**TGGT1_237880 Uncharacterized protein in Toxoplasma gondii**

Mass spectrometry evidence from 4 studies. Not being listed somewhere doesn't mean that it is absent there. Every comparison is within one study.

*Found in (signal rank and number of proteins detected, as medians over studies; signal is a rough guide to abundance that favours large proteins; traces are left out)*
  tachyzoites | rank 2100 of 4800 (2 studies, 1400 to 2900)
  cultured cells | rank 1600 of 2600 (1 study)

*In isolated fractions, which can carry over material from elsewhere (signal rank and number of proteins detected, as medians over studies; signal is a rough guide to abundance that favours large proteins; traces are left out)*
  tachyzoites, vesicle-depleted supernatant | rank 29 of 510 (1 study)
  tachyzoites, secreted proteins | rank 67 of 610 (1 study)